# Uncharacterized protein (MIF), Cavia porcellus [A0A286X7L6]

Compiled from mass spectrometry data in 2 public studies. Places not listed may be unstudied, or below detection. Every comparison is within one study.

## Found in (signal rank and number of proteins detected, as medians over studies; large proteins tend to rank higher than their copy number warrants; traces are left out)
  cochlea | no. 390 of 1300 (1 study)
  retina | no. 990 of 6600 (1 study)
  sclera | no. 1600 of 6100 (1 study)
  choroid | no. 2000 of 6700 (1 study)